**GNPDA1 – Glucosamine-6-phosphate deaminase 1 in Bos taurus [A4FV08]**

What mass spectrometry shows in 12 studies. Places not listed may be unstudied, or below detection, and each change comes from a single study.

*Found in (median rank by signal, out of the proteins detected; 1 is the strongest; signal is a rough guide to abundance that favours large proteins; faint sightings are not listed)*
- submandibular gland [rank 320 of 3100 (1 study)]
- kidney [rank 610 of 5200 (1 study)]
- liver [rank 360 of 720 (1 study)]
- rumen wall [rank 390 of 560 (1 study)]
- blastocyst [rank 800 of 2300 (1 study)]
- granulosa cells [rank 1100 of 4100 (1 study)]
- arcuate nucleus [rank 1200 of 4300 (1 study)]
- rumen epithelium [rank 1200 of 3000 (1 study)]
- myoblasts [rank 1500 of 4800 (1 study)]
- testis [rank 1600 of 4400 (1 study)]
- MDBK cells [rank 1300 of 3100 (1 study)]
- MDBK cells (Bos taurus with Caprine alphaherpesvirus 1) [rank 1400 of 3100 (1 study)]
- anterior pituitary [rank 2300 of 3800 (1 study)]

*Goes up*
- primary bovine myoblast lines derived from skeletal muscle and expanded in culture; conventional differentiation medium vs undifferentiated myoblasts in myoblast medium: 1.4× (n=2)

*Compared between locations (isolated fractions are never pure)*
- Bos taurus decellularized extracellular matrix; ovarian cortex vs ovarian medulla: 1.7× higher (n=10)